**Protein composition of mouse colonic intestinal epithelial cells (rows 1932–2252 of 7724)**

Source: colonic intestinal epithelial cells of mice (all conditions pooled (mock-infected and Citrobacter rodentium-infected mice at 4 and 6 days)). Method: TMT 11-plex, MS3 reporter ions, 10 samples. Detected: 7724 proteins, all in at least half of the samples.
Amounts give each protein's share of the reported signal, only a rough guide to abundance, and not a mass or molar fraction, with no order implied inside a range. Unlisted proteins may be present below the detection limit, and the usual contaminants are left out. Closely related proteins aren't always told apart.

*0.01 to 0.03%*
* Abcc1 [O35379]
* Abcd1 [P48410]
* Abhd6 [Q8R2Y0]
* Acy1 [Q99JW2]
* Adss2 [P46664]
* Aga [Q64191]
* Akr1b8 [P45377]
* Alas1 [Q8VC19]
* Aldh1a1 [P24549]
* Ampd3 [O08739]
* Ano10 [Q8BH79]
* Aoc1 [Q8JZQ5]
* Ap1g2 [O88512]
* Apip [Q9WVQ5]
* App [P12023]
* Aqp4 [P55088]
* Arap1 [Q4LDD4]
* Arf4 [P61750]
* Arhgef1 [Q61210]
* Arhgef7 [Q9ES28]
* Arid2 [E9Q7E2]
* Atad2 [Q8CDM1]
* Atl2 [Q6PA06]
* Atp2c1 [Q80XR2]
* Atp6v0a1 [Q9Z1G4]
* Atp6v0a2 [P15920]
* Bag3 [Q9JLV1]
* Bag5 [Q8CI32]
* Bag6 [Q9Z1R2]
* Bak1 [O08734]
* Bcap29 [Q61334]
* Bcas2 [Q9D287]
* Blmh [Q8R016]
* Blvra [Q9CY64]
* Brd2 [Q7JJ13]
* Btf3 [Q64152]
* C2cd2l [Q80X80]
* Casp7 [P97864]
* Casz1 [Q9CWL2]
* Cavin1 [O54724]
* Cc2d1b [Q8BRN9]
* Cd82 [P40237]
* Cdhr5 [Q8VHF2]
* Cebpz [P53569]
* Cert1 [Q9EQG9]
* Cgnl1 [Q6AW69]
* Chd8 [Q09XV5]
* Chuk [Q60680]
* Clasp1 [Q80TV8]
* Clasp2 [Q8BRT1]
* Clic4 [Q9QYB1]
* Clic6 [Q8BHB9]
* Cnpy2 [Q9QXT0]
* Cog2 [Q921L5]
* Cog5 [Q8C0L8]
* Cog7 [Q3UM29]
* Cops5 [O35864]
* Copz1 [P61924]
* Cpe [Q00493]
* Cpne3 [Q8BT60]
* Cpsf2 [O35218]
* Cpsf3 [Q9QXK7]
* Crnkl1 [P63154]
* Csnk1a1 [Q8BK63]
* Ctdp1 [Q7TSG2]
* Cul4a [Q3TCH7]
* Cwc22 [Q8C5N3]
* Cyb5b [Q9CQX2]
* Cybb [Q61093]
* Daglb [Q91WC9]
* Dctn3 [Q9Z0Y1]
* Ddx50 [Q99MJ9]
* Dhodh [O35435]
* Dhrs9 [Q58NB6]
* Dhx8 [A2A4P0]
* Diaph2 [O70566]
* Dnpep [Q9Z2W0]
* Dnttip2 [Q8R2M2]
* Dock9 [Q8BIK4]
* Dpp4 [P28843]
* Drg1 [P32233]
* Duoxa2 [Q9D311]
* Ebna1bp2 [Q9D903]
* Eef2k [O08796]
* Ehmt1 [Q5DW34]
* Eif2d [Q61211]
* Eloa [Q8CB77]
* Elob [P62869]
* Engase [Q8BX80]
* Erbb2 [P70424]
* Erlin1 [Q91X78]
* Ewsr1 [Q61545]
* Exoc6b [A6H5Z3]
* F2 [P19221]
* Fchsd2 [Q3USJ8]
* Fdxr [Q61578]
* Fkbp3 [Q62446]
* Fuca2 [Q99KR8]
* Gal3st2 [Q6XQH0]
* Galnt10 [Q6P9S7]
* Galnt6 [Q8C7U7]
* Gcdh [Q60759]
* Gdi1 [P50396]
* Get3 [O54984]
* Ggh [Q9Z0L8]
* Gigyf2 [Q6Y7W8]
* Glo1 [Q9CPU0]
* Gltp [Q9JL62]
* Glul [P15105]
* Gnb1 [P62874]
* Gnb2 [P62880]
* Gnl2 [Q99LH1]
* Golph3 [Q9CRA5]
* Gpaa1 [Q9WTK3]
* Gps1 [Q99LD4]
* Gpx1 [P11352]
* Grb2 [Q60631]
* Grn [P28798]
* Gstm2 [P15626]
* H1-4 [P43274]
* H2-D1 [P01899]
* H3c1 [P68433]
* Herc2 [Q4U2R1]
* Hid1 [Q8R1F6]
* Hint1 [P70349]
* Hmga1 [P17095]
* Hook2 [Q7TMK6]
* Hpx [Q91X72]
* Ikbkb [O88351]
* Inf2 [Q0GNC1]
* Ints2 [Q80UK8]
* Ints9 [Q8K114]
* Itch [Q8C863]
* Itgb6 [Q9Z0T9]
* Itih4 [A6X935]
* Kdm6a [O70546]
* Kif21a [Q9QXL2]
* Kmt2d [Q6PDK2]
* Kng1 [O08677]
* Kntc1 [Q8C3Y4]
* Kpna2 [P52293]
* Lactb2 [Q99KR3]
* Larp4b [Q6A0A2]
* Lgals3bp [Q07797]
* Lyar [Q08288]
* Lyn [P25911]
* Mapre1 [Q61166]
* Mat2b [Q99LB6]
* Mbd2 [Q9Z2E1]
* Mcm3ap [Q9WUU9]
* Mecp2 [Q9Z2D6]
* Med1 [Q925J9]
* Med12 [A2AGH6]
* Med17 [Q8VCD5]
* Metap1 [Q8BP48]
* Mical2 [Q8BML1]
* Micall2 [Q3TN34]
* Minpp1 [Q9Z2L6]
* Mipep [A6H611]
* Mlycd [Q99J39]
* Mob1b [Q8BPB0]
* Mprip [P97434]
* Mrpl1 [Q99N96]
* Mrpl22 [Q8BU88]
* Mrpl3 [Q99N95]
* Mrpl44 [Q9CY73]
* Mrpl48 [Q8JZS9]
* Mtco1 [P00397]
* Mtpap [Q9D0D3]
* Mtx1 [P47802]
* Mycbp [Q9EQS3]
* Naa50 [Q6PGB6]
* Nap1l4 [Q78ZA7]
* Nars2 [Q8BGV0]
* Ncf2 [O70145]
* Ndufb4 [Q9CQC7]
* Ndufb6 [Q3UIU2]
* Ndufv3 [Q8BK30]
* Nedd4l [Q8CFI0]
* Nek7 [Q9ES74]
* Nelfb [Q8C4Y3]
* Nfkb2 [Q9WTK5]
* Nipsnap2 [O55126]
* Nit1 [Q8VDK1]
* Nmt1 [O70310]
* Noc3l [Q8VI84]
* Nostrin [Q6WKZ7]
* Npc2 [Q9Z0J0]
* Nploc4 [P60670]
* Nqo1 [Q64669]
* Nr3c1 [P06537]
* Nup188 [Q6ZQH8]
* Nup88 [Q8CEC0]
* Ocln [Q61146]
* Os9 [Q8K2C7]
* Pafah1b3 [Q61205]
* Paics [Q9DCL9]
* Pals1 [Q9JLB2]
* Pam [P97467]
* Pdcd4 [Q61823]
* Phgdh [Q61753]
* Phip [Q8VDD9]
* Pik3r4 [Q8VD65]
* Pitpnb [P53811]
* Pkn1 [P70268]
* Pkp4 [Q68FH0]
* Pla2g2a [P31482]
* Pla2g4a [P47713]
* Plcg2 [Q8CIH5]
* Plcl2 [Q8K394]
* Plin3 [Q9DBG5]
* Plpbp [Q9Z2Y8]
* Pls3 [Q99K51]
* Pml [Q60953]
* Pola1 [P33609]
* Poldip3 [Q8BG81]
* Ppfibp1 [Q8C8U0]
* Ppfibp2 [O35711]
* Ppih [Q9D868]
* Ppil2 [Q9D787]
* Ppip5k2 [Q6ZQB6]
* Ppp6r1 [Q7TSI3]
* Prcp [Q7TMR0]
* Preb [Q9WUQ2]
* Prkdc [P97313]
* Prmt3 [Q922H1]
* Prmt5 [Q8CIG8]
* Prps1 [Q9D7G0]
* Prrc1 [Q3UPH1]
* Psmd4 [O35226]
* Psmd8 [Q9CX56]
* Ptbp3 [Q8BHD7]
* Ptpn11 [P35235]
* Ptprc [P06800]
* Q91Z58, Uncharacterized protein C6orf132 homolog
* Qsox1 [Q8BND5]
* Rab21 [P35282]
* Rab25 [Q9WTL2]
* Ralb [Q9JIW9]
* Ralgapb [Q8BQZ4]
* Ranbp1 [P34022]
* Rap1a [P62835]
* Rasa2 [P58069]
* Rbbp4 [Q60972]
* Rbbp5 [Q8BX09]
* Rbbp7 [Q60973]
* Ripk1 [Q60855]
* Rpap3 [Q9D706]
* Rpl27 [P61358]
* Rpl31 [P62900]
* Rprd2 [Q6NXI6]
* Rps25 [P62852]
* Rptor [Q8K4Q0]
* Rufy1 [Q8BIJ7]
* S100a14 [Q9D2Q8]
* Sbds [P70122]
* Scaf8 [Q6DID3]
* Sdf2l1 [Q9ESP1]
* Sec16b [Q91XT4]
* Sec24a [Q3U2P1]
* Septin5 [Q9Z2Q6]
* Skic8 [Q9ERF3]
* Slc16a1 [P53986]
* Slc25a1 [Q8JZU2]
* Slc25a4 [P48962]
* Slc4a1 [P04919]
* Slc6a14 [Q9JMA9]
* Smarce1 [O54941]
* Smpd2 [O70572]
* Smpd4 [Q6ZPR5]
* Sord [Q64442]
* Spcs2 [Q9CYN2]
* Spint2 [Q9WU03]
* Sptb [P15508]
* Ssrp1 [Q08943]
* St3gal4 [Q91Y74]
* Stag2 [O35638]
* Stambp [Q9CQ26]
* Stk10 [O55098]
* Stom [P54116]
* Sult1c2 [Q9D939]
* Sult1d1 [Q3UZZ6]
* Suox [Q8R086]
* Tcea1 [P10711]
* Tfip11 [Q9ERA6]
* Thbs4 [Q9Z1T2]
* Thumpd1 [Q99J36]
* Tmed9 [Q99KF1]
* Tmpo [Q61033]
* Tnpo3 [Q6P2B1]
* Tor1a [Q9ER39]
* Tor1aip2 [Q8BYU6]
* Tram1 [Q91V04]
* Trappc10 [Q3TLI0]
* Trappc13 [Q3TIR1]
* Trappc9 [Q3U0M1]
* Ttc39b [Q8BYY4]
* Ttll12 [Q3UDE2]
* Tubb5 [P99024]
* Txlna [Q6PAM1]
* Uap1l1 [Q3TW96]
* Ube2m [P61082]
* Ube2o [Q6ZPJ3]
* Ube4b [Q9ES00]
* Uchl3 [Q9JKB1]
* Uqcr10 [Q8R1I1]
* Uqcrh [P99028]
* Vamp8 [O70404]
* Washc2 [Q6PGL7]
* Washc4 [Q3UMB9]
* Wbp11 [Q923D5]
* Wdr48 [Q8BH57]
* Wtap [Q9ER69]
* Xrcc5 [P27641]
* Yars2 [Q8BYL4]
* Ybx1 [P62960]
* Ylpm1 [Q9R0I7]
* Ythdf3 [Q8BYK6]
* Yy1 [Q00899]
* Zbtb7a [O88939]
* Zmpste24 [Q80W54]